== H671_3g10210 – Nucleolar and coiled-body phosphoprotein 1-like isoform 1 in Cricetulus griseus ==

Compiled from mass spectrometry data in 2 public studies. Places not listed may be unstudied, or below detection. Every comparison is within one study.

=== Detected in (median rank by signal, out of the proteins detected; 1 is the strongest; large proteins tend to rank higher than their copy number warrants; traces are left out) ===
• CHO cells [#600 of 1100 (1 study)]
• V79 cells [#940 of 2200 (1 study)]

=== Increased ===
• concentrated feed (hyperosmolality) vs control medium addition, day 6, in CHO DP-12 cells in fed-batch suspension culture, day 6: 2.8-fold (n=4)